# Homo sapiens VWA5A – von Willebrand factor A domain-containing protein 5A (entries 1 to 212 of 425)

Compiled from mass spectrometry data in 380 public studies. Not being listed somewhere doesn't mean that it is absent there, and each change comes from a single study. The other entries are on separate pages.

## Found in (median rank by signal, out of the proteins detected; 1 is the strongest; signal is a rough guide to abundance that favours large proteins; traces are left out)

adipose tissue mast cells; no. 18 of 3000 (1 study)
skin mast cells; no. 28 of 2900 (1 study)
skin-derived mast cells; no. 65 of 4100 (1 study)
oocytes; no. 110 of 1900 (1 study)
dental plaque (microbial community with Homo sapiens); no. 180 of 2500 (1 study)
ABC-1 cells; no. 340 of 3300 (1 study)
2-cell embryo; no. 550 of 6100 (1 study)
germinal vesicle oocytes; no. 570 of 6000 (1 study)
colon goblet cells; no. 740 of 6800 (1 study)
pancreatic neuroendocrine neoplasm; no. 790 of 7000 (1 study)
microglia; no. 820 of 7200 (1 study)
dermis; no. 490 of 2500 (2 studies, 330 to 650)
pancreatic islets; no. 710 of 5200 (2 studies, 630 to 790)
iPSC-derived macrophages; no. 660 of 4500 (4 studies, 420 to 1400)
synovial fibroblasts; no. 830 of 6000 (1 study)
bronchoalveolar lavage fluid; no. 630 of 3200 (2 studies, 610 to 660)
nasal epithelium ALI culture; no. 750 of 4300 (1 study)
nasal epithelium ALI culture (Homo sapiens with Severe acute respiratory syndrome coronavirus 2); no. 760 of 4300 (1 study)
hESC-derived organoids; no. 990 of 7200 (1 study)
amnion; no. 540 of 2100 (1 study)
NCI-H1568 cells; no. 1000 of 7200 (1 study)
iPSC-derived midbrain progenitor cells; no. 1100 of 6700 (1 study)
dental pulp stem cells; no. 880 of 4400 (1 study)
tear fluid; no. 700 of 2700 (6 studies, 380 to 960)
blood platelets; no. 810 of 3200 (3 studies, 450 to 1200)
Merkel cell carcinoma xenograft tumor (Homo sapiens with Mus musculus); no. 1500 of 11000 (1 study)
intestine; no. 740 of 2600 (1 study)
synovial membrane; no. 1300 of 7000 (1 study)
limbal epithelial stem cells; no. 970 of 4100 (1 study)
organotypic epidermis; no. 1300 of 6700 (1 study)
pleura; no. 1200 of 5500 (1 study)
colon mucosa; no. 990 of 3700 (4 studies, 860 to 1100)
pancreatic tumor; no. 1400 of 7600 (3 studies, 970 to 1600)
kidney cortex; no. 1300 of 6200 (1 study)
intestinal epithelial cell monolayers; no. 1200 of 5500 (1 study)
lens; no. 490 of 880 (2 studies, 460 to 520)
honeycomb cyst airway; no. 1000 of 3500 (1 study)
bone marrow plasma cells; no. 1300 of 5900 (1 study)
tumor; no. 1300 of 6200 (1 study)
ocular surface; no. 680 of 1600 (1 study)
platelets; no. 990 of 3300 (6 studies, 720 to 1100)
Capan-2 cells; no. 1200 of 4900 (1 study)
kidney tubules; no. 1300 of 5000 (1 study)
pancreatic stroma; no. 1300 of 5300 (1 study)
skin organoid epidermis; no. 1500 of 7100 (1 study)
exocrine pancreas parenchyma; no. 1400 of 5900 (1 study)
blastocyst; no. 1400 of 5800 (1 study)
aortic valve; no. 1100 of 3800 (1 study)
articular chondrocytes; no. 1600 of 7200 (1 study)
urinary bladder; no. 1300 of 4600 (1 study)
sweat; no. 560 of 920 (2 studies, 550 to 580)
choroid plexus organoids; no. 1500 of 6300 (1 study)
skin; no. 1100 of 3400 (9 studies, middle half 870 to 1200)
meninges; no. 1100 of 3100 (1 study)
placenta barrier model; no. 1600 of 7000 (1 study)
ileum; no. 1100 of 3500 (1 study)
small airway; no. 990 of 2600 (1 study)
mature scar; no. 730 of 1400 (1 study)
epidermis; no. 930 of 2300 (3 studies, 610 to 1100)
substantia nigra; no. 1400 of 5000 (2 studies, 800 to 2000)
oral squamous cell carcinoma; no. 1300 of 4600 (1 study)
iPSC-derived cardiomyocytes; no. 1600 of 6200 (5 studies, 120 to 4100)
pancreatic β-like cell spheroids; no. 980 of 2400 (1 study)
intestinal organoid monolayers (Homo sapiens with microbial community); no. 1600 of 6300 (1 study)
dentate gyrus; no. 1400 of 4900 (1 study)
RERF-LC-KJ cells; no. 1200 of 3300 (1 study)
craniopharyngioma; no. 1200 of 3600 (1 study)
epithelium overlying fibroblastic foci; no. 1100 of 2500 (1 study)
colon; no. 1400 of 4400 (6 studies, 810 to 1700)
esophagus; no. 1600 of 5800 (3 studies, 1100 to 2100)
pancreas; no. 1700 of 6200 (3 studies, 440 to 2100)
tear fluid and conjunctival cells; no. 720 of 1100 (1 study)
ReN-derived astrocytes; no. 1100 of 2300 (1 study)
breast; no. 1700 of 5900 (3 studies, 1000 to 2600)
midbrain organoids; no. 1700 of 6300 (1 study)
fibroblastic foci; no. 1100 of 2700 (1 study)
cancer-associated fibroblasts; no. 1800 of 6700 (2 studies, 1100 to 2500)
gastric tumor stroma; no. 870 of 1500 (1 study)
colon organoids; no. 1600 of 5400 (2 studies, 1100 to 2200)
anterior lens capsule; no. 1700 of 5500 (1 study)
pericytes; no. 1800 of 6500 (1 study)
ovarian carcinoma; no. 1500 of 4400 (1 study)
cartilage chondrocytes; no. 1300 of 3100 (1 study)
kidney tubular epithelial cells; no. 2200 of 9200 (1 study)
hippocampal graft (Homo sapiens with Mus musculus); no. 2000 of 7600 (1 study)
infrarenal aorta; no. 1100 of 2300 (1 study)
bronchial epithelial cells (Homo sapiens with Severe acute respiratory syndrome-related coronavirus); no. 1700 of 5400 (1 study)
monocyte-derived macrophages; no. 1500 of 4300 (7 studies, 580 to 2900)
breast tumor; no. 1600 of 4600 (5 studies, 1100 to 1900)
pheochromocytoma cells; no. 1400 of 3600 (1 study)
upper respiratory tract swabs (Homo sapiens with Severe acute respiratory syndrome coronavirus 2); no. 810 of 1200 (1 study)
frontal cortex; no. 1700 of 5500 (2 studies, 1400 to 2000)
colorectal adenoma; no. 1700 of 5200 (2 studies, 1600 to 1800)
iPSC-derived cortical neurons; no. 1800 of 5500 (2 studies, 380 to 3100)
exocrine pancreas; no. 1800 of 5800 (2 studies, 1300 to 2400)
brain organoids (Homo sapiens with Oropouche virus); no. 1800 of 5200 (1 study)
pancreatic tumor epithelium; no. 1400 of 3200 (1 study)
blood outgrowth endothelial cells; no. 2200 of 8300 (1 study)
air-liquid interface bronchial epithelial cultures (Homo sapiens with Rhinovirus C); no. 1100 of 1900 (1 study)
pericytes (Homo sapiens with Severe acute respiratory syndrome coronavirus 2); no. 2000 of 6500 (1 study)
lung; no. 1700 of 4700 (7 studies, 680 to 2400)
brain; no. 1800 of 5100 (3 studies, 1700 to 2300)
lung tumor; no. 1900 of 5700 (4 studies, 880 to 4400)
cortical organoids; no. 1700 of 4900 (4 studies, 450 to 3600)
pericytes (Homo sapiens with Human immunodeficiency virus 1 with Severe acute respiratory syndrome coronavirus 2); no. 2000 of 6500 (1 study)
mature monocyte-derived dendritic cells (Homo sapiens with human herpesvirus 1); no. 1500 of 3800 (1 study)
white matter; no. 1800 of 5200 (2 studies, 1600 to 2000)
colorectal tumor; no. 1800 of 5100 (4 studies, 1700 to 2000)
brainstem; no. 1600 of 4000 (1 study)
stratum corneum; no. 1500 of 3500 (1 study)
epidermis of skin equivalent; no. 1500 of 3700 (1 study)
adrenal gland; no. 2100 of 6900 (2 studies, 2000 to 2200)
glioblastoma; no. 2300 of 8300 (2 studies, 910 to 3700)
thoracic aorta; no. 2100 of 6800 (1 study)
melanoma; no. 2000 of 6100 (2 studies, 1700 to 2300)
lung airway cells; no. 1000 of 1500 (1 study)
trigeminal ganglion; no. 1200 of 2300 (1 study)
cardiac endothelial cells; no. 2400 of 8400 (1 study)
embryoid bodies; no. 2200 of 7200 (1 study)
BT40 cells; no. 1800 of 4600 (1 study)
cardiac fibroblasts; no. 1300 of 2400 (1 study)
kidney; no. 1800 of 4500 (3 studies, 1600 to 2300)
lung endothelial cells; no. 2500 of 8500 (1 study)
macrophages; no. 1600 of 3600 (2 studies, 1400 to 1900)
MRC-5 cells; no. 2100 of 5900 (1 study)
gastric tumor tissue immune cells; no. 1100 of 1600 (1 study)
low-grade serous ovarian carcinoma cell lines; no. 2000 of 5500 (1 study)
BT-20 cells; no. 2100 of 6000 (2 studies, 2000 to 2200)
pancreatic duct-like organoids; no. 1800 of 4200 (1 study)
carotid atherosclerotic plaque; no. 1800 of 4400 (1 study)
bronchial epithelial cells; no. 1900 of 4600 (2 studies, 1400 to 2300)
iPSC-derived astrocytes (Homo sapiens with JC polyomavirus); no. 2400 of 7600 (1 study)
kidney tubulointerstitium; no. 2300 of 6800 (1 study)
olfactory mucosa; no. 1600 of 3300 (1 study)
jejunal mucosa; no. 2200 of 6400 (1 study)
iPSC-derived astrocytes; no. 2300 of 6800 (4 studies, 620 to 3000)
iPSC-derived midbrain dopaminergic neurons; no. 2300 of 6800 (2 studies, 1700 to 3000)
entorhinal cortex; no. 1900 of 4800 (1 study)
iPSC-derived neuronal cells; no. 2500 of 7600 (1 study)
carotid artery; no. 1300 of 2200 (1 study)
colon submucosa/wall; no. 1600 of 3000 (1 study)
bronchial epithelial cells (Homo sapiens with Severe acute respiratory syndrome coronavirus 2); no. 2100 of 5400 (1 study)
jejunal enterocytes; no. 2300 of 6200 (1 study)
aortic endothelial cells; no. 2700 of 8600 (1 study)
CA1 region of hippocampus; no. 2100 of 5300 (1 study)
tonsil; no. 2000 of 5000 (1 study)
femoral artery; no. 1800 of 3600 (1 study)
ovarian tumor; no. 2500 of 7300 (3 studies, 2000 to 3100)
renal proximal tubular epithelial cells (Homo sapiens with BK polyomavirus); no. 2500 of 7500 (1 study)
peripheral blood mononuclear cells; no. 2300 of 6100 (4 studies, 1600 to 3600)
HUVEC; no. 2400 of 6400 (2 studies, 1700 to 3000)
cerebral organoids; no. 2500 of 6800 (5 studies, 1700 to 3000)
renal proximal tubular epithelial cells; no. 2600 of 7500 (1 study)
hepatocyte-like cells; no. 1700 of 3300 (1 study)
MRC-5 cells (Homo sapiens with Simian adenovirus Y25 with Severe acute respiratory syndrome coronavirus 2); no. 2300 of 5900 (1 study)
CD34+ hematopoietic stem/progenitor cells; no. 2500 of 7000 (1 study)
occipital artery; no. 2000 of 4200 (1 study)
hippocampus; no. 2000 of 4200 (3 studies, 1900 to 2500)
soleus muscle; no. 2300 of 5800 (1 study)
perirhinal cortex; no. 2100 of 4900 (1 study)
thyroid gland; no. 2000 of 4100 (2 studies, 1500 to 2500)
skull bone marrow; no. 2000 of 4300 (1 study)
DKFZ-BT40 cells; no. 2300 of 5600 (1 study)
testis; no. 2400 of 5700 (1 study)
transplanted colon organoids; no. 2100 of 4700 (1 study)
iPSC-derived microglia; no. 1800 of 3100 (3 studies, 510 to 3000)
temporal artery; no. 2100 of 4200 (1 study)
stem cell-derived cardiomyocyte aggregates; no. 2000 of 4000 (1 study)
urothelial cells; no. 2800 of 7500 (1 study)
urothelial cells (Homo sapiens with BK polyomavirus); no. 2800 of 7500 (1 study)
iPSC-derived retinal pigment epithelium; no. 2800 of 7600 (1 study)
iPSC-derived neural cells; no. 3000 of 8300 (1 study)
olfactory bulb; no. 1800 of 3000 (2 studies, 1800 to 1900)
endothelial colony forming cells; no. 3000 of 8300 (1 study)
enteroids; no. 2600 of 6300 (1 study)
rectal cancer; no. 2100 of 4000 (1 study)
hepatic progenitor cells; no. 1900 of 3400 (1 study)
stem cell-derived cerebral organoids; no. 2500 of 5600 (1 study)
iPSC-derived dopaminergic neurons; no. 3100 of 8800 (1 study)
sonicate fluid; no. 1800 of 2700 (1 study)
skull; no. 2200 of 4200 (2 studies, 1200 to 3200)
iPSC-derived neurons; no. 2800 of 6900 (5 studies, 2100 to 3600)
hematopoietic stem cells; no. 2000 of 3500 (1 study)
nasal mucosa; no. 2200 of 4000 (1 study)
liver metastasis; no. 2900 of 7000 (1 study)
monocyte-derived mature dendritic cells; no. 2200 of 3900 (1 study)
neurons; no. 2700 of 5800 (1 study)
mobilized peripheral blood CD34+ cells; no. 3200 of 8300 (1 study)
prefrontal cortex; no. 3200 of 8500 (1 study)
jejunal enteroids; no. 2900 of 6700 (1 study)
foreskin fibroblasts; no. 3100 of 7200 (1 study)
induced pluripotent stem cells; no. 3200 of 7800 (10 studies, middle half 2500 to 4200)
metastatic pancreatic ductal adenocarcinoma tumor; no. 3000 of 7000 (1 study)
kidney endothelial cells; no. 3400 of 8500 (1 study)
head and neck squamous cell carcinoma tumor; no. 3500 of 9200 (1 study)
lentoid bodies; no. 3400 of 8700 (1 study)
liver endothelial cells; no. 3400 of 8400 (1 study)
GSC456 glioblastoma stem cells; no. 3100 of 7000 (1 study)
trophectoderm stem cells; no. 2000 of 3000 (1 study)
Ewing sarcoma xenograft tumors (Homo sapiens with Mus musculus); no. 2800 of 5600 (1 study)
iPSC-derived podocytes; no. 2200 of 3400 (1 study)
pelvis bone marrow; no. 2800 of 5500 (1 study)
induced neurons; no. 3100 of 6700 (4 studies, 1300 to 4100)
LGG275 astrocytoma cells; no. 2800 of 5300 (1 study)
vertebra bone marrow; no. 2800 of 5400 (1 study)
subcutaneous adipose tissue; no. 2700 of 4800 (2 studies, 2300 to 3000)
sperm; no. 3200 of 6800 (2 studies, 2300 to 4000)
brain endothelial cells; no. 3600 of 8500 (1 study)
monocyte-derived mature dendritic cells (Homo sapiens with Human alphaherpesvirus 1); no. 2400 of 3900 (1 study)
cardiac microtissue; no. 2200 of 3300 (1 study)
luminal progenitor cells; no. 3000 of 5800 (1 study)
HEL92.1.7 cells; no. 3000 of 5800 (1 study)